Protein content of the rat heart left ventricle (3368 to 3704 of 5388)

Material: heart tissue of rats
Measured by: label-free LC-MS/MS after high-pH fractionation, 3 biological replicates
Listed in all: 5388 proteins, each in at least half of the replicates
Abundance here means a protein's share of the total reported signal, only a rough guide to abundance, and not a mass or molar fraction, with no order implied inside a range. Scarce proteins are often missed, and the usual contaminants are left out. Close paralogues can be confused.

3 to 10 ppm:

| gene | protein name |
| --- | --- |
| Abcb3 | transporter 2, ATP-binding cassette, sub-family B (MDR/TAP) |
| Abcc4 | ATP-binding cassette, subfamily C (CFTR/MRP), member 4 |
| Abcg3l3 | ATP-binding cassette, subfamily G (WHITE), member 3-like 3 |
| Abr | active BCR-related |
| Acap2 | ArfGAP with coiled-coil, ankyrin repeat and PH domains 2 |
| Adcy5 | adenylate cyclase 5 |
| Add2 | adducin 2 (beta) |
| Agpat5 | 1-acylglycerol-3-phosphate O-acyltransferase 5 |
| Akr7a3 | aldo-keto reductase family 7, member A3 (aflatoxin aldehyde reductase) |
| Akt1s1 | AKT1 substrate 1 (proline-rich) |
| Aldh1a2 | aldehyde dehydrogenase 1 family, member A2 |
| Alg2 | ALG2, alpha-1,3/1,6-mannosyltransferase |
| Anapc7 | anaphase promoting complex subunit 7 |
| Ap3s2 | adaptor-related protein complex 3, sigma 2 subunit |
| Aplp2 | amyloid beta (A4) precursor-like protein 2 |
| Apom | apolipoprotein M |
| Arhgap10 | Rho GTPase activating protein 10 |
| Arhgap5 | Rho GTPase activating protein 5 |
| Arhgef10l | Rho guanine nucleotide exchange factor (GEF) 10-like |
| Arhgef6 | Rac/Cdc42 guanine nucleotide exchange factor (GEF) 6 |
| Arl6 | ADP-ribosylation factor-like 6 |
| Arpin | actin-related protein 2/3 complex inhibitor |
| Arsb | Arylsulfatase B |
| Atg16l1 | autophagy related 16-like 1 (S. cerevisiae) |
| Atp1a3 | ATPase, Na+/K+ transporting, alpha 3 polypeptide |
| Atp2b4 | Plasma membrane calcium-transporting ATPase 4 |
| Atp8a1 | ATPase, aminophospholipid transporter (APLT), class I, type 8A, member 1 |
| B3galtl | beta 1,3-galactosyltransferase-like |
| Bax | Bcl2-associated X protein |
| Bcas2 | breast carcinoma amplified sequence 2 |
| Bub3 | Uncharacterized protein |
| Calcoco1 | Calcium-binding and coiled-coil domain-containing protein 1 |
| Carnmt1 | similar to RIKEN cDNA 2410127L17 |
| Caskin2 | cask-interacting protein 2 |
| Ccdc43 | coiled-coil domain containing 43 |
| Cd200 | Cd200 molecule |
| Cd44 | Cd44 molecule |
| Cdc42bpa | CDC42 binding protein kinase alpha |
| Cdk4 | cyclin-dependent kinase 4 |
| Cdkn1b | cyclin-dependent kinase inhibitor 1B |
| Cep131 | centrosomal protein 131 |
| Cfp | complement factor properdin |
| Chchd7 | coiled-coil-helix-coiled-coil-helix domain containing 7 |
| Clns1a | chloride channel, nucleotide-sensitive, 1A |
| Cnnm4 | Metal transporter CNNM4 |
| Cnpy4 | canopy FGF signaling regulator 4 |
| Cnrip1 | CB1 cannabinoid receptor-interacting protein 1 |
| Cobl | Protein cordon-bleu |
| Cog4 | component of oligomeric golgi complex 4 |
| Cog6 | component of oligomeric golgi complex 6 |
| Cog7 | component of oligomeric golgi complex 7 |
| Col4a3bp | collagen, type IV, alpha 3 (Goodpasture antigen) binding protein |
| Commd1 | copper metabolism (Murr1) domain containing 1 |
| Commd10 | COMM domain containing 10 |
| Commd2 | COMM domain containing 2 |
| Coq4 | coenzyme Q4 |
| Coro6 | Coronin-6 |
| Cox16 | COX16 cytochrome c oxidase assembly homolog (S. cerevisiae) |
| Cox18 | cytochrome c oxidase assembly protein 18 |
| Cox19 | cytochrome c oxidase assembly homolog 19 (S. cerevisiae) |
| Cpn1 | Carboxypeptidase N catalytic chain |
| Crbn | Protein cereblon |
| Creld1 | Protein disulfide isomerase Creld1 |
| Csk | Tyrosine-protein kinase CSK |
| Csnk1g3 | casein kinase 1, gamma 3 |
| Ctbp2 | C-terminal-binding protein 2 |
| Cyp4f5 | cytochrome P450, family 4, subfamily f, polypeptide 5 |
| Dcp1a | decapping mRNA 1A |
| Dcun1d1 | DCN1, defective in cullin neddylation 1, domain containing 1 |
| Deptor | DEP domain containing MTOR-interacting protein |
| Dhx29 | DEAH (Asp-Glu-Ala-His) box polypeptide 29 |
| Dnajb5 | DnaJ (Hsp40) homolog, subfamily B, member 5 |
| Dnajc28 | DnaJ (Hsp40) homolog, subfamily C, member 28 |
| Dnlz | DNL-type zinc finger |
| Dpep1 | Dipeptidase 1 |
| Dph6 | diphthamine biosynthesis 6 |
| Dynlt3 | dynein light chain Tctex-type 3 |
| Dyrk1a | Dual specificity tyrosine-phosphorylation-regulated kinase 1A |
| Eif4e3 | eukaryotic translation initiation factor 4E family member 3 |
| Eif4ebp2 | eukaryotic translation initiation factor 4E binding protein 2 |
| Eloa | transcription elongation factor B (SIII), polypeptide 3 |
| Enoph1 | Enolase-phosphatase E1 |
| ENSRNOG00000040303 | CCAAT/enhancer binding protein (C/EBP), zeta, opposite strand |
| Erh | enhancer of rudimentary homolog (Drosophila) |
| Erlec1 | endoplasmic reticulum lectin 1 |
| Ermp1 | endoplasmic reticulum metallopeptidase 1 |
| Ewsr1 | RNA-binding protein EWS-like |
| Exoc1 | exocyst complex component 1 |
| F13b | coagulation factor XIII, B polypeptide |
| Faf1 | Fas (TNFRSF6) associated factor 1 |
| FAM120C | family with sequence similarity 120C |
| Fam213a | family with sequence similarity 213, member A |
| Farp1 | FERM, ARHGEF and pleckstrin domain-containing protein 1 |
| Fastk | Fas-activated serine/threonine kinase |
| Fbxo30 | F-box only protein 30 |
| Fcho2 | FCH domain only 2 |
| Fem1a | fem-1 homolog a (C. elegans) |
| Fggy | FGGY carbohydrate kinase domain containing |
| Fmnl3 | formin-like 3 |
| Frmd5 | FERM domain containing 5 |
| Fut11 | GDP-fucose protein O-fucosyltransferase 4 |
| G4 | Uncharacterized protein C6orf47 homolog |
| Gabarapl2 | Gamma-aminobutyric acid receptor-associated protein-like 2 |
| Galns | N-acetylgalactosamine-6-sulfatase |
| Gamt | guanidinoacetate N-methyltransferase |
| Gatad2b | GATA zinc finger domain containing 2B |
| Gbp7 | similar to guanylate binding protein family, member 6 |
| Gfer | FAD-linked sulfhydryl oxidase ALR |
| Gga3 | golgi associated, gamma adaptin ear containing, ARF binding protein 3 |
| Glipr2 | GLI pathogenesis-related 2 |
| Gls2 | glutaminase 2 (liver, mitochondrial) |
| Glyr1 | glyoxylate reductase 1 homolog (Arabidopsis) |
| Gna12 | Guanine nucleotide-binding protein subunit alpha-12 |
| Gns | glucosamine (N-acetyl)-6-sulfatase |
| Gp1bb | glycoprotein Ib (platelet), beta polypeptide |
| Gpx7 | glutathione peroxidase 7 |
| Gsdmd | gasdermin D |
| Gstm4 | Glutathione S-transferase Mu 4 |
| Gtf3c1 | general transcription factor IIIC, polypeptide 1, alpha |
| Hdac6 | histone deacetylase 6 |
| Hdgfrp2 | hepatoma-derived growth factor-related protein 2 |
| Hmox1 | heme oxygenase (decycling) 1 |
| Homer3 | homer homolog 3 (Drosophila) |
| Hsd17b12 | Very-long-chain 3-oxoacyl-CoA reductase |
| Hspa14 | Heat shock 70 kDa protein 14 |
| Hspbp1 | Hsp70-binding protein 1 |
| Ifit2 | interferon-induced protein with tetratricopeptide repeats 2 |
| Igsf3 | immunoglobulin superfamily, member 3 |
| Il1rap | interleukin 1 receptor accessory protein |
| Ilkap | integrin-linked kinase-associated serine/threonine phosphatase |
| Impact | imprinted and ancient |
| Impdh1 | IMP (inosine 5-monophosphate) dehydrogenase 1 |
| Insr | insulin receptor |
| Ints9 | integrator complex subunit 9 |
| Itm2b | Integral membrane protein 2B |
| Ivns1abp | influenza virus NS1A binding protein |
| Jph1 | junctophilin 1 |
| Jpt2 | Jupiter microtubule associated homolog 2 |
| Kalrn | kalirin, RhoGEF kinase |
| Kank1 | KN motif and ankyrin repeat domains 1 |
| Kcnj11 | ATP-sensitive inward rectifier potassium channel 11 |
| Kdm8 | lysine (K)-specific demethylase 8 |
| Kif13b | kinesin family member 13B |
| Kif2a | kinesin heavy chain member 2A |
| Kras | Kirsten rat sarcoma viral oncogene |
| Lclat1 | lysocardiolipin acyltransferase 1 |
| Lhpp | phospholysine phosphohistidine inorganic pyrophosphate phosphatase |
| Lipa | lipase A, lysosomal acid, cholesterol esterase |
| Lmf1 | lipase maturation factor 1 |
| LOC306766 | hypothetical LOC306766 |
| Lrrc14b | leucine rich repeat containing 14B |
| Lsm12 | LSM12 homolog (S. cerevisiae) |
| Lsm14a | LSM14A, SCD6 homolog A (S. cerevisiae) |
| Lztfl1 | leucine zipper transcription factor-like 1 |
| Magi1 | membrane associated guanylate kinase, WW and PDZ domain containing 1 |
| Magt1 | magnesium transporter 1 |
| Map3k5 | mitogen-activated protein kinase kinase kinase 5 |
| Mast4 | microtubule associated serine/threonine kinase family member 4 |
| Mbl1 | Mannose-binding protein A |
| Mcc | mutated in colorectal cancers |
| Me2 | malic enzyme 2, NAD(+)-dependent, mitochondrial |
| Mettl26 | Methyltransferase-like 26 |
| Mif4gd | MIF4G domain containing |
| Miga2 | family with sequence similarity 73, member B |
| Mmgt1 | membrane magnesium transporter 1 |
| Mob2 | MOB kinase activator 2 |
| Mrpl51 | mitochondrial ribosomal protein L51 |
| Mrs2 | Magnesium transporter MRS2 homolog, mitochondrial |
| Mtg1 | mitochondrial ribosome-associated GTPase 1 |
| Mtrf1 | mitochondrial translational release factor 1 |
| Naalad2 | N-acetylated alpha-linked acidic dipeptidase 2 |
| Nasp | Nuclear autoantigenic sperm protein |
| Nck1 | NCK adaptor protein 1 |
| Nemf | nuclear export mediator factor |
| Nif3l1 | NIF3 NGG1 interacting factor 3-like 1 (S. cerevisiae) |
| Npc2 | Niemann-Pick disease, type C2 |
| Nras | neuroblastoma ras oncogene |
| Nsun2 | NOP2/Sun RNA methyltransferase family, member 2 |
| Ntmt1 | N-terminal Xaa-Pro-Lys N-methyltransferase 1 |
| Ntn1 | netrin 1 |
| Nub1 | negative regulator of ubiquitin-like proteins 1 |
| Nubp1 | nucleotide binding protein 1 |
| Nudt16 | nudix (nucleoside diphosphate linked moiety X)-type motif 16 |
| Nufip2 | similar to 82-kD FMRP Interacting Protein |
| Nup153 | nucleoporin 153 |
| Nup35 | nucleoporin 35 |
| Nup43 | nucleoporin 43 |
| Nup85 | Nuclear pore complex protein Nup85 |
| Pard3b | par-3 family cell polarity regulator beta |
| Parp14 | poly (ADP-ribose) polymerase family, member 14 |
| Parp4 | poly (ADP-ribose) polymerase family, member 4 |
| Pbdc1 | polysaccharide biosynthesis domain containing 1 |
| Pcid2 | PCI domain containing 2 |
| Pcnt | pericentrin |
| Pdpk1 | 3-phosphoinositide-dependent protein kinase 1 |
| Pds5a | PDS5, regulator of cohesion maintenance, homolog A (S. cerevisiae) |
| Pet100 | PET100 homolog (S. cerevisiae) |
| Pex1 | peroxisomal biogenesis factor 1 |
| Pf4 | Platelet factor 4 |
| Phf5a | PHD finger protein 5A |
| Pik3cb | phosphatidylinositol-4,5-bisphosphate 3-kinase, catalytic subunit beta |
| Pik3r1 | phosphoinositide-3-kinase, regulatory subunit 1 (alpha) |
| Pik3r4 | Phosphoinositide 3-kinase regulatory subunit 4 |
| Pip4k2c | phosphatidylinositol-5-phosphate 4-kinase, type II, gamma |
| Pkig | protein kinase (cAMP-dependent, catalytic) inhibitor gamma |
| Pklr | Pyruvate kinase PKLR |
| Plek | Pleckstrin |
| Plekhm2 | pleckstrin homology domain containing, family M (with RUN domain) member 2 |
| Plekho2 | pleckstrin homology domain containing, family O member 2 |
| Plod1 | procollagen-lysine, 2-oxoglutarate 5-dioxygenase 1 |
| Plod3 | Multifunctional procollagen lysine hydroxylase and glycosyltransferase LH3 |
| Plpp7 | Inactive phospholipid phosphatase 7 |
| Plscr4 | phospholipid scramblase 4 |
| Polr2c | polymerase (RNA) II (DNA directed) polypeptide C |
| Polr2e | polymerase (RNA) II (DNA directed) polypeptide E |
| Ppfia1 | protein tyrosine phosphatase, receptor type, f polypeptide (PTPRF), interacting protein (liprin), alpha 1 |
| Ppic | peptidylprolyl isomerase C |
| Ppil1 | peptidylprolyl isomerase (cyclophilin)-like 1 |
| Ppp1r11 | protein phosphatase 1, regulatory (inhibitor) subunit 11 |
| Ppp1r21 | protein phosphatase 1, regulatory subunit 21 |
| Ppp1r37 | Protein phosphatase 1 regulatory subunit 37 |
| Ppp6r2 | protein phosphatase 6, regulatory subunit 2 |
| Prkacb | cAMP-dependent protein kinase catalytic subunit beta |
| Prkce | protein kinase C, epsilon |
| Psmb9 | proteasome (prosome, macropain) subunit, beta type, 9 |
| Psme3 | proteasome (prosome, macropain) activator subunit 3 (Psme3), mRNA |
| Ptbp2 | polypyrimidine tract binding protein 2 |
| Ptcd2 | pentatricopeptide repeat domain 2 |
| Ptp4a2 | Protein tyrosine phosphatase type IVA 2 |
| Ptpn3 | protein tyrosine phosphatase, non-receptor type 3 |
| Ptpra | protein tyrosine phosphatase, receptor type, A |
| Rad50 | RAD50 homolog (S. cerevisiae) |
| Rars2 | arginyl-tRNA synthetase 2, mitochondrial |
| Rasal2 | RAS protein activator like 2 |
| Rbfox2 | RNA binding protein fox-1 homolog 2 |
| Rbm25 | RNA binding motif protein 25 |
| Rbm26 | RNA binding motif protein 26 |
| Rcn2 | reticulocalbin 2, EF-hand calcium binding domain |
| Rdh11 | retinol dehydrogenase 11 (all-trans/9-cis/11-cis) |
| Recql | ATP-dependent DNA helicase Q1 |
| Rftn1 | raftlin lipid raft linker 1 |
| RGD1305938 | similar to expressed sequence AW549877 |
| RGD1311527 | methionine--tRNA ligase, mitochondrial-like |
| RGD1311703 | similar to sid2057p |
| RGD1565536 | similar to hypothetical protein |
| Rheb | GTP-binding protein Rheb |
| Ric8a | Chaperone Ric-8A |
| Rictor | RPTOR independent companion of MTOR, complex 2 |
| Rida | heat-responsive protein 12 |
| Ripor2 | Rho family-interacting cell polarization regulator 2 |
| rMCP-1 | mast cell protease 1-like 1 |
| RPB17 | polymerase (RNA) II (DNA directed) polypeptide H |
| Rps6kb1 | ribosomal protein S6 kinase, polypeptide 1 |
| Rsl1d1l1 | Uncharacterized protein |
| RT1-Da | RT1 class II, locus Da |
| Rwdd1 | RWD domain containing 1 |
| Sart1 | U4/U6.U5 tri-snRNP-associated protein 1 |
| Sbf1 | SET binding factor 1 |
| Scly | Selenocysteine lyase |
| Sec31b | SEC31 homolog B (S. cerevisiae) |
| Sec61a2 | Sec61 alpha 2 subunit (S. cerevisiae) |
| Sema3c | sema domain, immunoglobulin domain (Ig), short basic domain, secreted, (semaphorin) 3C |
| Sin3a | SIN3 transcription regulator family member A |
| Slc25a15 | Mitochondrial ornithine transporter 1 |
| Slc25a32 | solute carrier family 25 (mitochondrial folate carrier) , member 32 |
| Slc25a35 | solute carrier family 25, member 35 |
| Slc3a2 | solute carrier family 3 (amino acid transporter heavy chain), member 2 |
| Slc44a1 | solute carrier family 44 (choline transporter), member 1 |
| Slc9a1 | Sodium/hydrogen exchanger 1 |
| Smarca4 | SWI/SNF related, matrix associated, actin dependent regulator of chromatin, subfamily a, member 4 |
| Smarcd2 | SWI/SNF related, matrix associated, actin dependent regulator of chromatin, subfamily d, member 2 |
| Smim8 | small integral membrane protein 8 |
| Snapin | SNAP-associated protein |
| Snca | synuclein, alpha (non A4 component of amyloid precursor) |
| Snrnp40 | small nuclear ribonucleoprotein 40 (U5) |
| Snu13 | NHP2-like protein 1 |
| Snx18 | sorting nexin 18 |
| Snx4 | sorting nexin 4 |
| Spag7 | sperm associated antigen 7 |
| Src | Proto-oncogene tyrosine-protein kinase Src |
| Srsf11 | serine/arginine-rich splicing factor 11 |
| Sssca1 | Sjogren syndrome/scleroderma autoantigen 1 |
| Stard7 | StAR-related lipid transfer (START) domain containing 7 |
| Stat6 | signal transducer and activator of transcription 6, interleukin-4 induced |
| Steap3 | STEAP family member 3, metalloreductase |
| Stk10 | serine/threonine kinase 10 |
| Stx2 | syntaxin 2 |
| Stxbp6 | syntaxin binding protein 6 (amisyn) |
| Sumo1 | small ubiquitin-like modifier 1 |
| Synm | synemin, intermediate filament protein |
| Taok1 | TAO kinase 1 |
| Tap1 | transporter 1, ATP-binding cassette, sub-family B (MDR/TAP) |
| Tax1bp1 | Tax1-binding protein 1 homolog |
| Taz | tafazzin |
| Tbcel | tubulin folding cofactor E-like |
| Tbl1x | transducin (beta)-like 1 X-linked |
| Tcf4 | transcription factor 4 |
| Tha1 | similar to threonine aldolase 1 |
| Tmco1 | transmembrane and coiled-coil domains 1 |
| Tmed1 | Transmembrane emp24 domain-containing protein 1 |
| Tmem159 | transmembrane protein 159 |
| Tmem177 | Transmembrane protein 177 |
| Tmem263 | transmembrane protein 263 |
| Tmem63b | transmembrane protein 63B |
| Tmem9b | TMEM9 domain family, member B |
| Tmod1 | tropomodulin 1 |
| Tmtc3 | transmembrane and tetratricopeptide repeat containing 3 |
| Tnfaip8 | tumor necrosis factor, alpha-induced protein 8 |
| Tnpo3 | transportin 3 |
| Tomm6 | translocase of outer mitochondrial membrane 6 homolog (yeast) |
| Trio | trio Rho guanine nucleotide exchange factor |
| Tsc22d1 | TSC22 domain family protein 1 |
| Tubb6 | tubulin, beta 6 class V |
| Tubg1 | Tubulin gamma-1 chain |
| U2surp | U2 snRNP-associated SURP domain containing |
| Ubap2 | ubiquitin-associated protein 2 |
| Ubr1 | ubiquitin protein ligase E3 component n-recognin 1 |
| Uqcc3 | Ubiquinol-cytochrome-c reductase complex assembly factor 3 |
| Usp13 | ubiquitin specific peptidase 13 |
| Usp25 | ubiquitin specific peptidase 25 |
| Usp39 | ubiquitin specific peptidase 39 |
| Vamp2 | Vesicle-associated membrane protein 2 |
| Vat1l | vesicle amine transport 1-like |
| Vcpip1 | Deubiquitinating protein VCPIP1 |
| Vps18 | vacuolar protein sorting 18 homolog (S. cerevisiae) |
| Vps33a | vacuolar protein sorting 33 homolog A (S. cerevisiae) |
| Vps33b | Vacuolar protein sorting-associated protein 33B |
| Vti1a | vesicle transport through interaction with t-SNAREs 1A |
| Wasl | Wiskott-Aldrich syndrome-like |
| Wdr13 | WD repeat domain 13 |
| Wdr45b | WD repeat domain 45B |
| Wdsub1 | WD repeat, sterile alpha motif and U-box domain containing 1 |
| Wls | Protein wntless homolog |
| Yif1b | Yip1 interacting factor homolog B (S. cerevisiae) |
| Yipf3 | Protein YIPF3 |
| Zfr | zinc finger RNA binding protein |
| Zyg11b | zyg-11 family member B, cell cycle regulator |